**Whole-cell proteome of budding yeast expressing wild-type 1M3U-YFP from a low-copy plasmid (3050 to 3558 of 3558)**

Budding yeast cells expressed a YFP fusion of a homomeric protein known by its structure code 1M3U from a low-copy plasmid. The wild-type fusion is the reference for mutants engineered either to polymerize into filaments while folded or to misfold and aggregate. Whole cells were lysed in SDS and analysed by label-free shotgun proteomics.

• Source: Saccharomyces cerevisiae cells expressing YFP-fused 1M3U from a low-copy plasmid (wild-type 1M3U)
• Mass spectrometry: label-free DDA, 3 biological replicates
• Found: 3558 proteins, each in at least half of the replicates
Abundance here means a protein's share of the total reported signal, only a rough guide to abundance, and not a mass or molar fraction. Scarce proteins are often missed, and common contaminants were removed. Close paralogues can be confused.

| gene | amount (ppm) |
| --- | --- |
| CIA1 | 18 |
| DUS4 | 18 |
| YAP1802 | 18 |
| COA6 | 18 |
| COA3 | 18 |
| YLR407W | 18 |
| SYC1 | 17 |
| SSF1 | 17 |
| MRP17 | 17 |
| BRR1 | 17 |
| SPC1 | 17 |
| KAR5 | 17 |
| NKP2 | 17 |
| CTS2 | 17 |
| YFH7 | 17 |
| PIR1 | 17 |
| UNG1 | 17 |
| SNZ1 | 17 |
| PTM1 | 17 |
| GEP7 | 17 |
| BPH1 | 17 |
| VTH1 | 17 |
| COX17 | 17 |
| SFT2 | 17 |
| IFH1 | 17 |
| TMA23 | 17 |
| PRY3 | 17 |
| MRPL27 | 17 |
| RTG1 | 17 |
| SCT1 | 17 |
| RNH201 | 17 |
| TRS20 | 17 |
| SPP1 | 17 |
| MCT1 | 17 |
| DCG1 | 17 |
| UBC8 | 17 |
| MRPL9 | 17 |
| VAC7 | 17 |
| MNL1 | 17 |
| YML131W | 17 |
| HFI1 | 17 |
| AIM3 | 17 |
| OPY2 | 17 |
| AVT4 | 17 |
| YEH2 | 17 |
| YGL185C | 17 |
| TRI1 | 17 |
| NPP1 | 16 |
| MRPS12 | 16 |
| RRD1 | 16 |
| ORM2 | 16 |
| RTS2 | 16 |
| GLG2 | 16 |
| MNT3 | 16 |
| VPS16 | 16 |
| LDH1 | 16 |
| SAF1 | 16 |
| ASK1 | 16 |
| PHO3 | 16 |
| CMC2 | 16 |
| YGR117C | 16 |
| PRP45 | 16 |
| MRPL10 | 16 |
| YAK1 | 16 |
| REX3 | 16 |
| DSS4 | 16 |
| FOB1 | 16 |
| VNX1 | 16 |
| OMA1 | 16 |
| TIM22 | 16 |
| CSM3 | 16 |
| MPC1 | 16 |
| MRPL36 | 16 |
| GID7 | 16 |
| SPT20 | 16 |
| EAF6 | 15 |
| KTR7 | 15 |
| SFL1 | 15 |
| MVB12 | 15 |
| RRT2 | 15 |
| MSL1 | 15 |
| HIT1 | 15 |
| CBF2 | 15 |
| RCN1 | 15 |
| TRR2 | 15 |
| GUF1 | 15 |
| TSR3 | 15 |
| YMR102C | 15 |
| CST26 | 15 |
| FIG4 | 15 |
| LAS1 | 15 |
| RAV2 | 15 |
| GPG1 | 15 |
| BOL2 | 15 |
| RMD8 | 15 |
| SAD1 | 15 |
| KIN4 | 15 |
| FDO1 | 15 |
| TOF2 | 15 |
| BRF1 | 15 |
| ATP10 | 15 |
| YIH1 | 15 |
| CWC27 | 15 |
| MET31 | 15 |
| SLS1 | 15 |
| IWR1 | 15 |
| KEX2 | 15 |
| TOS7 | 15 |
| LAA2 | 15 |
| TIM12 | 14 |
| DLS1 | 14 |
| FUB1 | 14 |
| MET4 | 14 |
| SWI4 | 14 |
| FMP25 | 14 |
| SKO1 | 14 |
| PKH1 | 14 |
| RNH203 | 14 |
| CAC2 | 14 |
| MRS4 | 14 |
| TY1B-LR3 | 14 |
| RHB1 | 14 |
| LIP2 | 14 |
| PEX3 | 14 |
| EGT2 | 14 |
| ECM19 | 14 |
| ALG11 | 14 |
| YPR098C | 14 |
| PUN1 | 14 |
| CYB5 | 14 |
| SCW11 | 14 |
| URH1 | 14 |
| YDR262W | 14 |
| YGR122W | 14 |
| ARK1 | 14 |
| RTP1 | 14 |
| MHF2 | 14 |
| YLL032C | 14 |
| NSL1 | 14 |
| YNL050C | 14 |
| FLC3 | 14 |
| RGI1 | 14 |
| YND1 | 14 |
| AIM25 | 14 |
| XDJ1 | 14 |
| JNM1 | 14 |
| ATG8 | 14 |
| FAR11 | 14 |
| SMX2 | 14 |
| TVP23 | 14 |
| RPL15B | 14 |
| MRP49 | 14 |
| DAT1 | 14 |
| CPD1 | 14 |
| ERP6 | 14 |
| YNL058C | 14 |
| PLP1 | 14 |
| MET8 | 14 |
| HIP1 | 14 |
| CUE3 | 14 |
| MMM1 | 14 |
| EMC3 | 13 |
| ATG3 | 13 |
| YNL011C | 13 |
| SNU56 | 13 |
| DRN1 | 13 |
| ORT1 | 13 |
| ERP5 | 13 |
| RMD1 | 13 |
| SRL2 | 13 |
| MPS1 | 13 |
| YBL081W | 13 |
| EFM3 | 13 |
| DIP5 | 13 |
| RGA1 | 13 |
| RHO4 | 13 |
| SRO7 | 13 |
| POP8 | 13 |
| SRB6 | 13 |
| AME1 | 13 |
| RPH1 | 13 |
| CRZ1 | 13 |
| SAM3 | 13 |
| COX14 | 13 |
| COT1 | 13 |
| SYF1 | 13 |
| GIP4 | 13 |
| GAT1 | 13 |
| CYT2 | 13 |
| INA17 | 13 |
| PEX17 | 13 |
| CDC45 | 13 |
| ATG38 | 13 |
| PET494 | 13 |
| RSA1 | 13 |
| ELO3 | 13 |
| ROD1 | 13 |
| CHS6 | 13 |
| MTQ2 | 13 |
| ATP19 | 13 |
| DFG5 | 13 |
| PRM5 | 13 |
| RMR1 | 13 |
| SWT1 | 13 |
| YOR304C-A | 13 |
| AXL2 | 13 |
| SAS5 | 12 |
| HAP5 | 12 |
| KSH1 | 12 |
| HOS2 | 12 |
| POM33 | 12 |
| ENV7 | 12 |
| YML108W | 12 |
| ORM1 | 12 |
| LRO1 | 12 |
| PRP6 | 12 |
| YBR071W | 12 |
| YBL086C | 12 |
| CWC23 | 12 |
| ERP3 | 12 |
| HIR3 | 12 |
| PSF3 | 12 |
| SRX1 | 12 |
| TVP38 | 12 |
| JJJ1 | 12 |
| TY1A-DR3 | 12 |
| TRM12 | 12 |
| UBX3 | 12 |
| YCK3 | 12 |
| RAD7 | 12 |
| YSC84 | 12 |
| PIN2 | 12 |
| OXR1 | 12 |
| NIT2 | 12 |
| ESC2 | 12 |
| PRR1 | 12 |
| TAZ1 | 12 |
| SDH3 | 12 |
| NHA1 | 12 |
| LAS21 | 12 |
| YSF3 | 12 |
| RAX2 | 11 |
| RCR2 | 11 |
| MSN2 | 11 |
| SAY1 | 11 |
| PDE1 | 11 |
| MNR2 | 11 |
| FUN26 | 11 |
| PRM9 | 11 |
| INO4 | 11 |
| AVT7 | 11 |
| POR2 | 11 |
| MRH4 | 11 |
| IRC6 | 11 |
| DIG2 | 11 |
| HRD1 | 11 |
| MSS2 | 11 |
| GDH3 | 11 |
| CTK3 | 11 |
| YJU2 | 11 |
| RKM5 | 11 |
| APQ12 | 11 |
| GLG1 | 11 |
| HST1 | 11 |
| SPC105 | 11 |
| ATG1 | 11 |
| QCR8 | 11 |
| PRP46 | 11 |
| SPP2 | 11 |
| YPK9 | 11 |
| PLB2 | 11 |
| SEM1 | 11 |
| NCS6 | 11 |
| TEL2 | 11 |
| CYC7 | 11 |
| ELO2 | 11 |
| PGA1 | 11 |
| PMT3 | 11 |
| YJL218W | 11 |
| YDR381C-A | 11 |
| SWI5 | 11 |
| TFB5 | 11 |
| LSM8 | 11 |
| DGK1 | 11 |
| MHF1 | 10 |
| ISA2 | 10 |
| INA22 | 10 |
| ATG13 | 10 |
| MTR2 | 10 |
| DCN1 | 10 |
| AIM22 | 10 |
| DAD1 | 10 |
| DPP1 | 10 |
| SEC20 | 10 |
| POP3 | 10 |
| ADH2 | 10 |
| PDR1 | 10 |
| RDS3 | 10 |
| IGD1 | 10 |
| RPS0B | 10 |
| YLR352W | 10 |
| MGA2 | 10 |
| CEF1 | 10 |
| DBR1 | 10 |
| PMA2 | 10 |
| SKS1 | 10 |
| YGR201C | 10 |
| YRO2 | 10 |
| THP1 | 10 |
| HEM25 | 9.9 |
| CIT2 | 9.9 |
| GYP8 | 9.8 |
| LSM3 | 9.8 |
| SNA3 | 9.8 |
| YPR114W | 9.8 |
| UBC5 | 9.7 |
| MRPL22 | 9.7 |
| RNH1 | 9.7 |
| ERR1 | 9.6 |
| CDD1 | 9.6 |
| SCM4 | 9.6 |
| ENA1 | 9.5 |
| CSC1 | 9.5 |
| AAC1 | 9.5 |
| LYP1 | 9.5 |
| YJL133C-A | 9.5 |
| RRT14 | 9.4 |
| STB1 | 9.4 |
| ARG2 | 9.4 |
| ERG24 | 9.3 |
| CNL1 | 9.3 |
| ADK2 | 9.3 |
| SUN4 | 9.3 |
| IPI1 | 9.3 |
| GYP6 | 9.2 |
| ORC4 | 9.2 |
| BTN2 | 9.1 |
| MAK31 | 9.1 |
| KRE28 | 9.1 |
| ATG40 | 9.1 |
| YPQ1 | 9.1 |
| SWC7 | 9 |
| DIF1 | 9 |
| CMC1 | 9 |
| ISM1 | 9 |
| HSK3 | 9 |
| SPC29 | 8.9 |
| CSN9 | 8.8 |
| ISY1 | 8.8 |
| CUP1-1 | 8.8 |
| YCL042W | 8.8 |
| ELO1 | 8.8 |
| YAP1801 | 8.7 |
| TY1B-JR2 | 8.7 |
| MDJ2 | 8.7 |
| CTI6 | 8.6 |
| FLC2 | 8.6 |
| AIM39 | 8.5 |
| ALY1 | 8.5 |
| MPP6 | 8.5 |
| SSF2 | 8.4 |
| FRK1 | 8.4 |
| AVT3 | 8.4 |
| AHC2 | 8.3 |
| BBP1 | 8.3 |
| YBR062C | 8.3 |
| BOL3 | 8.3 |
| SIP2 | 8.3 |
| HXT7 | 8.1 |
| NSE1 | 8 |
| UPS1 | 8 |
| SHG1 | 8 |
| YAH1 | 7.9 |
| TY1A-OL | 7.9 |
| ISU1 | 7.8 |
| SND1 | 7.8 |
| YBR126W-A | 7.7 |
| RNY1 | 7.7 |
| SED1 | 7.7 |
| UIP4 | 7.7 |
| PCL8 | 7.7 |
| BUD31 | 7.7 |
| SBH2 | 7.6 |
| SHR3 | 7.6 |
| LOT5 | 7.6 |
| TDA5 | 7.5 |
| COX7 | 7.5 |
| MRPL39 | 7.5 |
| GSC2 | 7.4 |
| MKK2 | 7.3 |
| ACS1 | 7.3 |
| QCR6 | 7.3 |
| OCA5 | 7.2 |
| TFB4 | 7.2 |
| MDM35 | 7.2 |
| ARP1 | 7.1 |
| RME1 | 7.1 |
| GUP1 | 7 |
| SNP1 | 6.9 |
| SKN1 | 6.9 |
| GRC3 | 6.9 |
| ILM1 | 6.9 |
| FPS1 | 6.8 |
| MDM12 | 6.8 |
| JJJ3 | 6.7 |
| HUA1 | 6.7 |
| QDR2 | 6.7 |
| SNF11 | 6.7 |
| SNM1 | 6.7 |
| ANB1 | 6.6 |
| CLF1 | 6.5 |
| YNR040W | 6.5 |
| MNT2 | 6.5 |
| SIC1 | 6.4 |
| CGR1 | 6.4 |
| YOS1 | 6.4 |
| SFP1 | 6.4 |
| PEX22 | 6.3 |
| YPS1 | 6.3 |
| RNR3 | 6.3 |
| RPS0A | 6.2 |
| KTD1 | 6.2 |
| UBP8 | 6.2 |
| ESA1 | 6.1 |
| CWC22 | 6.1 |
| SNZ3 | 6.1 |
| YPL108W | 6 |
| RAX1 | 6 |
| PET18 | 5.9 |
| TY2A-C | 5.9 |
| PHS1 | 5.8 |
| MIX14 | 5.8 |
| PFA4 | 5.8 |
| PSH1 | 5.7 |
| EXG2 | 5.6 |
| YKL023C-A | 5.6 |
| APS2 | 5.6 |
| PPG1 | 5.5 |
| THI22 | 5.4 |
| TMN2 | 5.4 |
| ENA2 | 5.4 |
| VPS20 | 5.3 |
| MATALPHA2 | 5.3 |
| GZF3 | 5.3 |
| YKL075C | 5.3 |
| NIS1 | 5.3 |
| MUP1 | 5.2 |
| VID28 | 5.2 |
| BRL1 | 5.1 |
| YDL157C | 5.1 |
| SSK1 | 5 |
| MGL2 | 5 |
| COS9 | 5 |
| YKR078W | 4.9 |
| THI3 | 4.9 |
| MSS18 | 4.8 |
| RPL13A | 4.8 |
| IDP3 | 4.8 |
| YLR460C | 4.7 |
| PHM8 | 4.6 |
| CUS2 | 4.6 |
| NUR1 | 4.6 |
| TPO2 | 4.6 |
| CDC26 | 4.5 |
| MTC3 | 4.5 |
| SLO1 | 4.5 |
| PDR10 | 4.3 |
| MATALPHA1 | 4.3 |
| HUA2 | 4.3 |
| STR3 | 4.2 |
| SIM1 | 4.2 |
| MRPL32 | 4.2 |
| YKR104W | 4.1 |
| LAC1 | 4 |
| TY1A-DR2 | 3.9 |
| CCW14 | 3.8 |
| CCW12 | 3.6 |
| UIP3 | 3.5 |
| HTB2 | 3.4 |
| TY1B-MR1 | 3.4 |
| YJR149W | 3.4 |
| TY1A-MR1 | 3.4 |
| AGX1 | 3.3 |
| SPO24 | 3.3 |
| YMR160W | 3.2 |
| YPS7 | 3.2 |
| MRP10 | 3.1 |
| RCR1 | 3 |
| YNL046W | 2.9 |
| EPT1 | 2.9 |
| CCE1 | 2.8 |
| SNF8 | 2.7 |
| SDH6 | 2.6 |
| BDH2 | 2.5 |
| YIP4 | 2.4 |
| TMA10 | 2.3 |
| HXT6 | 2.2 |
| FAR7 | 2.1 |
| HXT5 | 2.1 |
| LCB3 | 2.1 |
| YRF1-3 | 1.9 |
| HTB1 | 1.8 |
| NBL1 | 1.7 |
| SPS100 | 1.5 |
| MLS1 | 1.4 |
| FLC1 | 1.3 |
| YOR097C | 0.9 |
| TEC1 | 0.88 |
| PSF2 | 0.85 |